# Agxt (Alanine--glyoxylate aminotransferase), Drosophila melanogaster

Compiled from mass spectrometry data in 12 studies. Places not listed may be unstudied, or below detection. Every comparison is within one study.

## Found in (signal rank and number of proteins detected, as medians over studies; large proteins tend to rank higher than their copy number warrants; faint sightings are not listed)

* flight muscle	no. 660 of 2200 (1 study)
* larva	no. 1000 of 5100 (2 studies, 850 to 1200)
* prepupa	no. 1300 of 6900 (1 study)
* head	no. 1400 of 4600 (4 studies, 640 to 2100)
* whole body	no. 1300 of 3100 (3 studies, 830 to 1600)
* testis	no. 3600 of 5700 (1 study)

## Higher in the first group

* Drosophila melanogaster prepupae; Lsp2 knockdown vs control: 1.7-fold (n=6)

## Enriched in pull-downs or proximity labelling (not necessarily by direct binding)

* NeutrAvidin pull-downs of biotinylated proteins from fat body of Drosophila melanogaster larvae 0 h after wing imaginal disc ablation; cytosolic V5-TurboID vs lacZ without TurboID: 7.1-fold (n=3)
* immunoprecipitates from synaptosome preparations of adult Drosophila melanogaster heads; anti-BRP immunoprecipitation vs IgG control: 10-fold (n=4)